GNAS Guanine nucleotide-binding protein G(s) subunit alpha in Chlorocebus sabaeus [A0A0D9RSS3]

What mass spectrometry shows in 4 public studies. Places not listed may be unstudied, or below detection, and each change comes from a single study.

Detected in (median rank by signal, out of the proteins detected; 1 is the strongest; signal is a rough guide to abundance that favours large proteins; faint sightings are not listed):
- COS-7 cells — no. 1000 of 7900 (1 study)
- Vero E6 cells (Chlorocebus sabaeus with Severe acute respiratory syndrome coronavirus 2) — no. 1300 of 4400 (3 studies, 1100 to 1900)
- Vero E6 cells — no. 2000 of 6100 (1 study)